**Acox3 Acyl-coenzyme A oxidase in Drosophila melanogaster**

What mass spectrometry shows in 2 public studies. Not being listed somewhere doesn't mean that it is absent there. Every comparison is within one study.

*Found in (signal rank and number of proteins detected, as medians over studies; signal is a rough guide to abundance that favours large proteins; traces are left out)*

larva | no. 650 of 5100 (2 studies, 340 to 960)
prepupa | no. 1400 of 6900 (1 study)

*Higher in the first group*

heterozygous dilp1 mutation vs mtDNA mutator alone — whole third instar Drosophila melanogaster larvae — 1.8-fold (n=4)